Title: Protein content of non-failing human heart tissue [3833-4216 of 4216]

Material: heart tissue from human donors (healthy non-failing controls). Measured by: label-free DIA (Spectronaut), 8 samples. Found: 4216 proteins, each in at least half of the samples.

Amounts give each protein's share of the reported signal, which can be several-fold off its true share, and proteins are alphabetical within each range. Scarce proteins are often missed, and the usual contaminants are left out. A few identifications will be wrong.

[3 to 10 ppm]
gene	name
ADAM17	Disintegrin and metalloproteinase domain-containing protein 17
AFAP1L1	Actin filament-associated protein 1-like 1
AGPS	Alkyldihydroxyacetonephosphate synthase, peroxisomal
ALG2	Alpha-1,3/1,6-mannosyltransferase ALG2
APLP2	Amyloid beta precursor like protein 2
ARAF	Serine/threonine-protein kinase A-Raf
ARIH1	E3 ubiquitin-protein ligase ARIH1
ASDURF	ASNSD1 upstream open reading frame protein
ATG5	Autophagy protein 5
ATP11A	Phospholipid-transporting ATPase IH
ATP8A1	Phospholipid-transporting ATPase IA
BASP1	Brain acid soluble protein 1
BRI3BP	BRI3-binding protein
BTNL9	Butyrophilin-like protein 9
C15orf61	Uncharacterized protein C15orf61
CALHM5	Calcium homeostasis modulator protein 5
CCN1	CCN family member 1
CD14	Monocyte differentiation antigen CD14
CFP	Properdin
CHKB	Choline/ethanolamine kinase
COX18	Cytochrome c oxidase assembly protein COX18, mitochondrial
CPNE2	Copine-2
CPSF3	Cleavage and polyadenylation specificity factor subunit 3
CRTAC1	Cartilage acidic protein 1
CTPS1	CTP synthase 1
CYP2J2	Cytochrome P450 2J2
DAB2	Disabled homolog 2
DCAF11	DDB1- and CUL4-associated factor 11
DCTD	Deoxycytidylate deaminase
DDX3Y	ATP-dependent RNA helicase DDX3Y
DIP2B	Disco-interacting protein 2 homolog B
DUSP23	Dual specificity protein phosphatase 23
EML3	Echinoderm microtubule-associated protein-like 3
EPB42	Protein 4.2
EPPK1	Epiplakin
EVL	Ena/VASP-like protein
FASTKD1	FAST kinase domain-containing protein 1, mitochondrial
FKBP15	FK506-binding protein 15
GBA1	Lysosomal acid glucosylceramidase
GNA12	Guanine nucleotide-binding protein subunit alpha-12
GNAQ	Guanine nucleotide-binding protein G(q) subunit alpha
GNG12	Guanine nucleotide-binding protein G(I)/G(S)/G(O) subunit gamma-12
GOLIM4	Golgi integral membrane protein 4
GTPBP6	Putative GTP-binding protein 6
HIP1	Huntingtin-interacting protein 1
HLA-E	HLA class I histocompatibility antigen, alpha chain E
HOOK2	Protein Hook homolog 2
HTRA1	Serine protease HTRA1
ITGAM	Integrin alpha-M
ITGB3	Integrin beta-3
JPT2	Jupiter microtubule associated homolog 2
KCNJ8	ATP-sensitive inward rectifier potassium channel 8
KCTD10	BTB/POZ domain-containing adapter for CUL3-mediated RhoA degradation protein 3
KIAA0319L	Dyslexia-associated protein KIAA0319-like protein
KIF21A	Kinesin-like protein KIF21A
KLC2	Kinesin light chain 2
KRT18	Keratin, type I cytoskeletal 18
LDAH	Lipid droplet-associated hydrolase
LEMD3	Inner nuclear membrane protein Man1
LOX	Protein-lysine 6-oxidase
LOXL1	Lysyl oxidase homolog 1
LUC7L3	Luc7-like protein 3
METTL15	12S rRNA N(4)-cytidine methyltransferase METTL15
MOCS2	Molybdopterin synthase catalytic subunit
MRC2	C-type mannose receptor 2
MRPL32	Large ribosomal subunit protein bL32m
MST1	Hepatocyte growth factor-like protein
MTMR14	Phosphatidylinositol-3,5-bisphosphate 3-phosphatase MTMR14
MTRF1L	Peptide chain release factor 1-like, mitochondrial
NBEA	Neurobeachin
NSDHL	Sterol-4-alpha-carboxylate 3-dehydrogenase, decarboxylating
NTN1	Netrin-1
NUP133	Nuclear pore complex protein Nup133
NUP155	Nuclear pore complex protein Nup155
NXN	Nucleoredoxin
OAS3	2'-5'-oligoadenylate synthase 3
OGFR	Opioid growth factor receptor
PAPLN	Papilin
PCYOX1L	Prenylcysteine oxidase 1-like
PEX11B	Peroxisomal membrane protein 11B
PLBD1	Phospholipase B-like 1
POLR2G	DNA-directed RNA polymerase II subunit RPB7
POMGNT2	Protein O-linked-mannose beta-1,4-N-acetylglucosaminyltransferase 2
PPP1R3A	Protein phosphatase 1 regulatory subunit 3A
PRG4	Proteoglycan 4
PROCR	Endothelial protein C receptor
PRORP	Mitochondrial ribonuclease P catalytic subunit
PRPF3	U4/U6 small nuclear ribonucleoprotein Prp3
PSMD10	26S proteasome non-ATPase regulatory subunit 10
PTPMT1	Phosphatidylglycerophosphatase and protein-tyrosine phosphatase 1
PTRH1	Peptidyl-tRNA hydrolase
RAB3A	Ras-related protein Rab-3A
RABGGTB	Geranylgeranyl transferase type-2 subunit beta
RBM17	Splicing factor 45
RIPOR1	Rho family-interacting cell polarization regulator 1
RRM2B	Ribonucleoside-diphosphate reductase subunit M2 B
SAE1	SUMO-activating enzyme subunit 1
SEPHS1	Selenide, water dikinase 1
SERPINA7	Thyroxine-binding globulin
SESN1	Sestrin-1
SETD9	SET domain-containing protein 9
SFRP1	Secreted frizzled-related protein 1
SGPL1	Sphingosine-1-phosphate lyase 1
SLC25A19	Mitochondrial thiamine pyrophosphate carrier
SLC35B2	Adenosine 3'-phospho 5'-phosphosulfate transporter 1
SNCG	Gamma-synuclein
SRP72	Signal recognition particle subunit SRP72
SRRM1	Serine/arginine repetitive matrix protein 1
SSR3	Translocon-associated protein subunit gamma
STAT6	Signal transducer and activator of transcription 6
SWAP70	Switch-associated protein 70
SYNC	Syncoilin
SYVN1	E3 ubiquitin-protein ligase synoviolin
TAF7	Transcription initiation factor TFIID subunit 7
TBCD	Tubulin-specific chaperone D
TBCE	Tubulin-specific chaperone E
TCEA1	Transcription elongation factor A protein 1
TCEAL5/TCEAL3	Transcription elongation factor A protein-like 5
TH	Tyrosine 3-monooxygenase
TNPO2	Transportin-2
TRAF6	TNF receptor-associated factor 6
TRAPPC9	Trafficking protein particle complex subunit 9
TRIM72	Tripartite motif-containing protein 72
TRMU	Mitochondrial tRNA-specific 2-thiouridylase 1
TSC2	Tuberin
TTC38	Tetratricopeptide repeat protein 38
U2SURP	U2 snRNP-associated SURP motif-containing protein
UBAC1	Ubiquitin-associated domain-containing protein 1
UBAP2L	Ubiquitin-associated protein 2-like
UBE2E2	Ubiquitin-conjugating enzyme E2 E2
UBR1	E3 ubiquitin-protein ligase UBR1
VAC14	Protein VAC14 homolog
VPS13D	Intermembrane lipid transfer protein VPS13D
VPS16	Vacuolar protein sorting-associated protein 16 homolog
WASHC4	WASH complex subunit 4
WASHC5	WASH complex subunit 5

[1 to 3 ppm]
symbol	protein
AAAS	Aladin
ABRA	Actin-binding Rho-activating protein
ACAT2	Acetyl-CoA acetyltransferase, cytosolic
ACE2	Angiotensin-converting enzyme 2
ACTR1B	Beta-centractin
ADAM9	Disintegrin and metalloproteinase domain-containing protein 9
ADGRL4	Adhesion G protein-coupled receptor L4
AIF1L	Allograft inflammatory factor 1-like
AKAP1	A-kinase anchor protein 1, mitochondrial
AKAP6	A-kinase anchor protein 6
ANK1	Ankyrin-1
ANKRD13A	Ankyrin repeat domain-containing protein 13A
AP1S1	AP-1 complex subunit sigma-1A
ASPSCR1	Tether containing UBX domain for GLUT4
ATE1	Arginyl-tRNA--protein transferase 1
ATG9A	Autophagy-related protein 9A
ATP2C1	Calcium-transporting ATPase type 2C member 1
ATXN2L	Ataxin-2-like protein
BABAM2	BRISC and BRCA1-A complex member 2
BICD2	Protein bicaudal D homolog 2
BIRC6	Dual E2 ubiquitin-conjugating enzyme/E3 ubiquitin-protein ligase BIRC6
BPI	Bactericidal permeability-increasing protein
C11orf68	UPF0696 protein C11orf68
C1RL	Complement C1r subcomponent-like protein
CACNB2	Voltage-dependent L-type calcium channel subunit beta-2
CAMP	Cathelicidin antimicrobial peptide
CC2D1A	Coiled-coil and C2 domain-containing protein 1A
CCAR1	Cell division cycle and apoptosis regulator protein 1
CCDC80	Coiled-coil domain-containing protein 80
CCL18	C-C motif chemokine 18
CCNY	Cyclin-Y
CD248	Endosialin
CDC73	Parafibromin
CDK6	Cyclin-dependent kinase 6
CHI3L1	Chitinase-3-like protein 1
CHMP7	Charged multivesicular body protein 7
CIAO1	Probable cytosolic iron-sulfur protein assembly protein CIAO1
CIAO2A	Cytosolic iron-sulfur assembly component 2A
CLCC1	Chloride channel CLIC-like protein 1
CLDN5	Claudin-5
CLIC6	Chloride intracellular channel protein 6
COMP	Cartilage oligomeric matrix protein
CORO2B	Coronin-2B
CORO7	Coronin-7
CPM	Carboxypeptidase M
CPN2	Carboxypeptidase N subunit 2
CTHRC1	Collagen triple helix repeat-containing protein 1
CTNND2	Catenin delta-2
CYP20A1	Cytochrome P450 20A1
DAAM1	Disheveled-associated activator of morphogenesis 1
DCUN1D2	DCN1-like protein 2
DDX21	Nucleolar RNA helicase 2
DDX24	ATP-dependent RNA helicase DDX24
DHX36	ATP-dependent DNA/RNA helicase DHX36
DKK2	Dickkopf-related protein 2
DNAJB12	DnaJ homolog subfamily B member 12
DUSP22	Dual specificity protein phosphatase 22
EGFR	Epidermal growth factor receptor
EPS15	Epidermal growth factor receptor substrate 15
EXOSC7	Exosome complex component RRP42
F13B	Coagulation factor XIII B chain
F7	Coagulation factor VII
FAM180A	Protein FAM180A
FBXO30	F-box only protein 30
FBXO6	F-box only protein 6
FBXO7	F-box only protein 7
FGD4	FYVE, RhoGEF and PH domain-containing protein 4
FLT1	Vascular endothelial growth factor receptor 1
FMR1	Fragile X messenger ribonucleoprotein 1
GAR1	H/ACA ribonucleoprotein complex subunit 1
GCN1	Stalled ribosome sensor GCN1
GHDC	GH3 domain-containing protein
GIT1	ARF GTPase-activating protein GIT1
GNL1	Guanine nucleotide-binding protein-like 1
GPAM	Glycerol-3-phosphate acyltransferase 1, mitochondrial
GPR107	Protein GPR107
GPX7	Glutathione peroxidase 7
HCLS1	Hematopoietic lineage cell-specific protein
HDGFL2	Hepatoma-derived growth factor-related protein 2
HECW2	E3 ubiquitin-protein ligase HECW2
HIGD2A	HIG1 domain family member 2A, mitochondrial
HMGN4	High mobility group nucleosome-binding domain-containing protein 4
HMOX1	Heme oxygenase 1
HNRNPLL	Heterogeneous nuclear ribonucleoprotein L-like
IGFALS	Insulin-like growth factor-binding protein complex acid labile subunit
IGHD	Immunoglobulin heavy constant delta
IGSF1	Immunoglobulin superfamily member 1
INPP5K	Inositol polyphosphate 5-phosphatase K
ITGA2B	Integrin alpha-IIb
ITGB2	Integrin beta-2
JAK1	Tyrosine-protein kinase JAK1
JCAD	Junctional cadherin 5-associated protein
JMY	Junction-mediating and -regulatory protein
JPH1	Junctophilin-1
KANK3	KN motif and ankyrin repeat domain-containing protein 3
KBTBD12	Kelch repeat and BTB domain-containing protein 12
KCMF1	E3 ubiquitin-protein ligase KCMF1
KCNAB2	Voltage-gated potassium channel subunit beta-2
KDELR1	ER lumen protein-retaining receptor 1
KIAA2013	Uncharacterized protein KIAA2013
KIF1B	Kinesin-like protein KIF1B
KLHL3	Kelch-like protein 3
LAMA3	Laminin subunit alpha-3
LARP7	La-related protein 7
LGALSL	Galectin-related protein
LGI4	Leucine-rich repeat LGI family member 4
LMF1	Lipase maturation factor 1
LPA	Apolipoprotein(a)
LRSAM1	E3 ubiquitin-protein ligase LRSAM1
LTBP3	Latent-transforming growth factor beta-binding protein 3
LUZP1	Leucine zipper protein 1
MAN1A1	Mannosyl-oligosaccharide 1,2-alpha-mannosidase IA
MAP3K5	Mitogen-activated protein kinase kinase kinase 5
MAPDA	N6-Methyl-AMP deaminase
MARCKSL1	MARCKS-related protein
MEF2A/MEF2C/MEF2D	Myocyte-specific enhancer factor 2A
MELTF	Melanotransferrin
METRN	Meteorin
MGME1	Mitochondrial genome maintenance exonuclease 1
MINK1	Misshapen-like kinase 1
MMP9	Matrix metalloproteinase-9
MPRIP	Myosin phosphatase Rho-interacting protein
MTG2	Mitochondrial ribosome-associated GTPase 2
MTMR1	Phosphatidylinositol-3-phosphate phosphatase MTMR1
MTSS2	Protein MTSS 2
MTTP	Microsomal triglyceride transfer protein large subunit
MUSTN1	Musculoskeletal embryonic nuclear protein 1
MXRA5	Matrix-remodeling-associated protein 5
NAA25	N-alpha-acetyltransferase 25, NatB auxiliary subunit
NADSYN1	Glutamine-dependent NAD(+) synthetase
NDE1	Nuclear distribution protein nudE homolog 1
NEDD4	E3 ubiquitin-protein ligase NEDD4
NOSTRIN	Nostrin
NUBP2	Cytosolic Fe-S cluster assembly factor NUBP2
NUP153	Nuclear pore complex protein Nup153
OAF	Out at first protein homolog
OSBPL9	Oxysterol-binding protein-related protein 9
PACSIN1	Protein kinase C and casein kinase substrate in neurons protein 1
PAMR1	Inactive serine protease PAMR1
PAPSS2	Bifunctional 3'-phosphoadenosine 5'-phosphosulfate synthase 2
PDPK1	3-phosphoinositide-dependent protein kinase 1
PDS5B	Sister chromatid cohesion protein PDS5 homolog B
PEX14	Peroxisomal membrane protein PEX14
PF4	Platelet factor 4
PKP1	Plakophilin-1
PLAT	Tissue-type plasminogen activator
PLEK	Pleckstrin
PPM1G	Protein phosphatase 1G
PPP1R11	E3 ubiquitin-protein ligase PPP1R11
PPP2CB	Serine/threonine-protein phosphatase 2A catalytic subunit beta isoform
PRKAR1B	cAMP-dependent protein kinase type I-beta regulatory subunit
PRP4K	Serine/threonine-protein kinase PRP4 homolog
PRPF6	Pre-mRNA-processing factor 6
PTN	Pleiotrophin
PTPN6	Tyrosine-protein phosphatase non-receptor type 6
PTPRC	Receptor-type tyrosine-protein phosphatase C
PUS1	Pseudouridylate synthase 1 homolog
PXMP4	Peroxisomal membrane protein 4
PYCARD	Apoptosis-associated speck-like protein containing a CARD
RAP1GAP2	Rap1 GTPase-activating protein 2
RARS2	Probable arginine--tRNA ligase, mitochondrial
RCHY1	RING finger and CHY zinc finger domain-containing protein 1
RCN3	Reticulocalbin-3
RECK	Reversion-inducing cysteine-rich protein with Kazal motifs
REG1A/REG1B	Lithostathine-1-alpha
REL	Proto-oncogene c-Rel
RGS3	Regulator of G-protein signaling 3
RHOD	Rho-related GTP-binding protein RhoD
RNASE2	Non-secretory ribonuclease
RTL8B	Retrotransposon Gag-like protein 8B
RUFY1	RUN and FYVE domain-containing protein 1
RWDD1	RWD domain-containing protein 1
SEC24D	Protein transport protein Sec24D
SERINC1	Serine incorporator 1
SERPINA10	Protein Z-dependent protease inhibitor
SIDT2	SID1 transmembrane family member 2
SIRPA	Tyrosine-protein phosphatase non-receptor type substrate 1
SLC25A26	Mitochondrial S-adenosylmethionine carrier protein
SLC27A3	Long-chain fatty acid transport protein 3
SLC33A1	Acetyl-coenzyme A transporter 1
SLC41A3	Solute carrier family 41 member 3
SMCHD1	Structural maintenance of chromosomes flexible hinge domain-containing protein 1
SNAPIN	SNARE-associated protein Snapin
SPATS2L	SPATS2-like protein
SPIRE1	Protein spire homolog 1
SRP19	Signal recognition particle 19 kDa protein
SSU72	RNA polymerase II subunit A C-terminal domain phosphatase SSU72
STAMBP	STAM-binding protein
STK25	Serine/threonine-protein kinase 25
STK3	Serine/threonine-protein kinase 3
TAOK3	Serine/threonine-protein kinase TAO3
TAX1BP1	Tax1-binding protein 1
TBC1D9B	TBC1 domain family member 9B
TEX2	Testis-expressed protein 2
TIMM17A	Mitochondrial import inner membrane translocase subunit Tim17-A
TIMM8B	Mitochondrial import inner membrane translocase subunit Tim8 B
TIMP2	Metalloproteinase inhibitor 2
TMEM164	Transmembrane protein 164
TP53BP1	TP53-binding protein 1
TP53I11	Tumor protein p53-inducible protein 11
TPMT	Thiopurine S-methyltransferase
TRIM21	E3 ubiquitin-protein ligase TRIM21
TRIM32	E3 ubiquitin-protein ligase TRIM32
TRIP12	E3 ubiquitin-protein ligase TRIP12
TRPT1	tRNA 2'-phosphotransferase 1
TSC1	Hamartin
TSC22D2	TSC22 domain family protein 2
TUBGCP2	Gamma-tubulin complex component 2
UBE2F	NEDD8-conjugating enzyme UBE2F
UBE2G1	Ubiquitin-conjugating enzyme E2 G1
UBL4A	Ubiquitin-like protein 4A
UBQLN2	Ubiquilin-2
USP28	Ubiquitin carboxyl-terminal hydrolase 28
UTP18	U3 small nucleolar RNA-associated protein 18 homolog
VPS37A	Vacuolar protein sorting-associated protein 37A
VPS50	Syndetin
WASH3P/WASH2P	Putative WAS protein family homolog 3
WASL	Actin nucleation-promoting factor WASL
WDSUB1	WD repeat, SAM and U-box domain-containing protein 1
YIF1A	Protein YIF1A
YTHDF2	YTH domain-containing family protein 2
ZBTB8OS	Protein archease
ZC3H15	Zinc finger CCCH domain-containing protein 15
ZNF326	DBIRD complex subunit ZNF326
ZNF330	Zinc finger protein 330
ZW10	Centromere/kinetochore protein zw10 homolog

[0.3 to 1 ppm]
gene	protein
ABCD2	ATP-binding cassette sub-family D member 2
BCL2	Apoptosis regulator Bcl-2
BCR	Breakpoint cluster region protein
COMMD3	COMM domain-containing protein 3
CRABP2	Cellular retinoic acid-binding protein 2
CRISP3	Cysteine-rich secretory protein 3
FGL2	Fibroleukin
GP1BA	Platelet glycoprotein Ib alpha chain
GPRIN3	G protein-regulated inducer of neurite outgrowth 3
MADD	MAP kinase-activating death domain protein
MT1E	Metallothionein-1E
MYOC	Myocilin
NCCRP1	F-box only protein 50
NUFIP2	FMR1-interacting protein NUFIP2
PEX13	Peroxisomal membrane protein PEX13
PNPLA4	Patatin-like phospholipase domain-containing protein 4
RHBDF1	Inactive rhomboid protein 1
RPS4Y1	Small ribosomal subunit protein eS4, Y isoform 1
SERPINE1	Plasminogen activator inhibitor 1
SRPK3	SRSF protein kinase 3
TFPI	Tissue factor pathway inhibitor

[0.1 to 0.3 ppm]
gene	protein name
UBA52	Ubiquitin-ribosomal protein eL40 fusion protein